DNAJC25 (DnaJ homolog subfamily C member 25) in Gallus gallus [F1NCU8]

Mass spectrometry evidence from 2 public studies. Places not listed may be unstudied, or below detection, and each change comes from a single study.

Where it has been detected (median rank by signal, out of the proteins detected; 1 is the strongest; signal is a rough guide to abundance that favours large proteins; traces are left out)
chondrogenic micromass culture; #4100 of 5900 (1 study)

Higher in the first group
chondrogenic micromass cultures from chicken embryonic limb bud chondroprogenitor cells | day 15 vs day 1 of chondrogenic culture | 2.1× (n=3)

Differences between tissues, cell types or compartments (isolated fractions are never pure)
Gallus gallus embryo cells | migrasomes (collagen) vs cell body | 2.5× higher (n=3)